**GNB2 (Guanine nucleotide-binding protein G(I)/G(S)/G(T) subunit beta-2), Bos taurus**

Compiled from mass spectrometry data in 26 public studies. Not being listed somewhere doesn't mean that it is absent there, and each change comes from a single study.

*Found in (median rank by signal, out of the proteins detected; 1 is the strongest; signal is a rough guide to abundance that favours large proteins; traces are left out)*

cerebral cortex	rank 94 of 1200 (1 study)
granulosa cells	rank 240 of 4100 (1 study)
submandibular gland	rank 330 of 3100 (1 study)
milk somatic cells	rank 230 of 1500 (1 study)
anterior pituitary	rank 400 of 3800 (1 study)
milk	rank 84 of 160 (1 study)
cumulus cells	rank 410 of 2100 (1 study)
corpus luteum	rank 400 of 1700 (1 study)
rumen epithelium	rank 590 of 3000 (1 study)
sour cream (microbial community with Bos taurus)	rank 220 of 400 (1 study)
kidney	rank 820 of 5200 (1 study)
blood serum	rank 250 of 400 (1 study)
endometrial epithelial cells	rank 570 of 1700 (1 study)
peripheral blood lymphocytes	rank 660 of 1900 (1 study)
arcuate nucleus	rank 1100 of 4300 (1 study)
skeletal muscle	rank 580 of 940 (1 study)
testis	rank 2300 of 4400 (1 study)

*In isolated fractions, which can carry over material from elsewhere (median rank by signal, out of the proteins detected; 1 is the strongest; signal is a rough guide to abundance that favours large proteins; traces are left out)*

rod outer segments, membranes	rank 76 of 2900 (1 study)
uterine fluid, extracellular vesicles	rank 64 of 1600 (2 studies, 34 to 94)
ovarian cortex, decellularized extracellular matrix	rank 100 of 1900 (1 study)
seminal plasma, extracellular vesicles	rank 110 of 1800 (1 study)
endometrium, decellularized extracellular matrix	rank 120 of 1900 (1 study)
ovarian medulla, decellularized extracellular matrix	rank 130 of 2200 (1 study)
BL20 cells, extracellular vesicles (Bos taurus with Theileria annulata)	rank 88 of 810 (1 study)
oviduct, decellularized extracellular matrix	rank 160 of 2500 (1 study)
milk, extracellular vesicles	rank 75 of 490 (1 study)
heart, mitochondria	rank 380 of 3500 (1 study)
blood serum, filter-retained particles	rank 310 of 1100 (1 study)

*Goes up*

estrous cycle day >18 vs day 13-17 (regression) [corpus luteum of German Fleckvieh dairy cows]: 2.3× (n=8)

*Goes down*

estrous cycle day 8-12 vs day 5-7 [corpus luteum of German Fleckvieh dairy cows]: 1.5× (n=8)